icaR (Biofilm operon icaADBC HTH-type negative transcriptional regulator IcaR), Staphylococcus aureus

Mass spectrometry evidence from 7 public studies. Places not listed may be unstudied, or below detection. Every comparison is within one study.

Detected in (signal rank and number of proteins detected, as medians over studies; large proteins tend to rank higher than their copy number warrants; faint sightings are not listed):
- cultured cells [rank 800 of 1600 (5 studies, 620 to 970)]

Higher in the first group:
- A549 cell infection environment vs TSB medium [ciprofloxacin-resistant Staphylococcus aureus (strain NCTC 8325 background)]: 2x (n=3)
- monensin-resistant mutant 1 vs susceptible parent strain [Staphylococcus aureus USA300 JE2 strains grown in Mueller-Hinton broth]: 1.3x (n=2)